Lipids of dog duodenum tissue, positive-ion lipidomics

Duodenal wall tissue was taken from dogs euthanized for unrelated reasons, as one of four sampling sites along the gut. Lipids were extracted and measured by reversed-phase (CSH) liquid chromatography with QTOF mass spectrometry in positive ion mode. This mode favours choline-containing lipids such as phosphatidylcholines, lysophosphatidylcholines and sphingomyelins, as well as neutral lipids such as triglycerides.

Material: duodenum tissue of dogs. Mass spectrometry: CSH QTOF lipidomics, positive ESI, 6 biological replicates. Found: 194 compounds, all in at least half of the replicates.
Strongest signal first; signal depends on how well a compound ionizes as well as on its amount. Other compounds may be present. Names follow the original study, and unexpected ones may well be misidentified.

Name	Found in
PC 34:2	6/6
PC 36:2	6/6
PC 38:4	6/6
PC 36:4	6/6
LPC 18:0	6/6
SM 34:1;O2	6/6
PC 34:1	6/6
PC 36:1	6/6
TG 56:6	6/6
PC 38:5	6/6
LPC 16:0	6/6
PC 36:3	6/6
PC 38:3	6/6
PC 32:0	6/6
SM 36:1;O2	6/6
PC 34:0	6/6
TG 54:4	6/6
PC 35:2	6/6
PC O-38:5	6/6
DG 36:2	6/6
LPC 18:1	6/6
LPC 18:2	6/6
PC 37:4	6/6
SM 42:2;O2	6/6
PE 36:1	6/6
PE 34:2	6/6
TG 54:6	6/6
DG 38:6	6/6
LPC 20:4	6/6
TG 52:2	6/6
TG 58:8	6/6
PE P-38:4 or PE O-38:5	6/6
TG 56:7	6/6
TG 54:3	6/6
SM 38:1;O2	6/6
PC 32:1	6/6
PC P-38:3 or PC O-38:4	6/6
PC 40:4	6/6
PC P-36:3 or PC O-36:4	6/6
Cer 42:2;O2	6/6
PC 40:5	6/6
TG 54:5	6/6
PC 37:2	6/6
SM 40:1;O2	6/6
PC 38:2	6/6
TG 58:10	6/6
PC 36:5	6/6
TG 54:2	6/6
PC P-36:1 or PC O-36:2	6/6
TG 52:4	6/6
PC P-34:0 or PC O-34:1	6/6
SM 42:1;O2	6/6
SM 41:1;O2	6/6
PC 40:6	6/6
TG 56:5	6/6
PC P-34:1 or PC O-34:2	6/6
SM 33:1;O2	6/6
SM 34:0	6/6
PC 40:8	6/6
Cer 42:1;O2	6/6
DG 38:5	6/6
DG 36:3	6/6
CE 18:2	6/6
PC 34:3	6/6
PC 35:1	6/6
TG 56:8	6/6
TG 50:2	6/6
Cer 40:1;O2	6/6
PC 30:0	6/6
Cer 18:1;O2/23:0	6/6
PC O-32:0	6/6
SM 36:2;O2	6/6
LacCer 18:1;O2/16:0	6/6
PE P-36:4 or PE O-36:5	6/6
PE O-36:3	6/6
PC O-34:0	6/6
PC 38:6	6/6
TG 58:9	6/6
TG 50:1	6/6
TG 52:0	6/6
PC O-36:3	6/6
PC 33:1	6/6
SM 39:1;O2	6/6
PE O-40:6 or PE P-40:5	6/6
PC 35:3	6/6
SM 34:2;O2	6/6
PC 40:7	6/6
SM 32:1;O2	6/6
Cholesterol	6/6
PC 33:2	6/6
PC 37:3	6/6
CE 20:4	6/6
PC 33:0	6/6
PC 32:2	6/6
CE 18:1	6/6
DG 34:1	6/6
TG 56:4	6/6
PC 38:7	6/6
TG 50:0	6/6
CAR 18:0	6/6
SM 41:2;O2	6/6
TG 56:3	6/6
PC 32:3	6/6
PC 31:0	6/6
TG 54:1	6/6
PC P-40:4 or PC O-40:5	6/6
TG 48:0	6/6
SM 40:2;O2	6/6
PE O-38:5	6/6
LPC 20:0	6/6
LPC 20:1	6/6
PC 35:4	6/6
GlcCer 40:1;O2	6/6
SM 37:1;O2	6/6
TG 60:2	6/6
GlcCer 42:2	6/6
CAR 16:0	6/6
TG 58:2	6/6
GlcCer 42:1;O2	6/6
SM 43:1;O2	6/6
LPC 16:1	6/6
SM 44:2;O2	6/6
LPC 20:2	6/6
CAR 18:2	6/6
PC P-36:4 or PC O-36:5	6/6
CAR 18:1	6/6
TG 53:4	6/6
SM 43:2;O2	6/6
TG 53:2	6/6
TG 48:1	6/6
LPC P-18:0 or LPC O-18:1	6/6
PC 39:6	6/6
LPC O-16:0	6/6
PC 34:4	6/6
TG 56:2	6/6
TG 51:2	6/6
SM 42:2	6/6
LPC 20:3	6/6
TG 48:2	6/6
PC P-40:3 or PC O-40:4	6/6
TG 58:1	6/6
PE O-38:6	6/6
SM 36:0;O2	6/6
TG 56:1	6/6
SM 38:2;O2	6/6
TG 58:6	6/6
TG 53:3	6/6
LPC 22:5	6/6
PC O-40:6 or PC P-40:5	6/6
LPC 22:4	6/6
LPC 22:6	6/6
TG 46:0	6/6
PC P-42:3 or PC O-42:4	6/6
SM 42:0;O2	6/6
LPC 18:3	6/6
SM 40:0;O2	6/6
TG 58:3	6/6
TG 49:0	6/6
PC P-42:5 or PC O-42:6	6/6
TG 53:1	6/6
LPC 15:0	6/6
TG 49:2	6/6
PC P-42:4 or PC O-42:5	6/6
LPC 20:5	6/6
PC 42:5	6/6
TG 50:4	6/6
TG 49:1	6/6
LacCer 18:1;O2/24:1	6/6
TG 51:3	6/6
CE 20:3	6/6
PC 30:1	6/6
TG 46:1	6/6
LPC 14:0	6/6
TG 46:2	6/6
LPC 17:1	6/6
PC O-40:7 or PC P-40:6	6/6
CE 18:3	6/6
PC P-38:2 or PC O-38:3	3/6
TG 58:4	6/6
PC O-32:1	5/6
TG 51:4	6/6
TG 60:11	6/6
PC O-40:7	6/6
TG 48:3	6/6
TG 51:1	6/6
TG 44:1	6/6
SM 32:2;O2	6/6
CAR 12:0	6/6
TG 50:5	6/6
CE 16:1	6/6
CE 20:5	6/6
TG 46:3	6/6
CE 22:6	6/6
TG 49:3	6/6

Phosphatidylcholines lead the list, especially PC 34:2, PC 36:2, PC 38:4 and PC 36:4, as expected for membrane-rich tissue. Sphingomyelin SM 34:1 and lysophosphatidylcholines LPC 18:0 and LPC 16:0 are also prominent. Triglycerides, led by TG 56:6, and diglycerides mostly rank below these.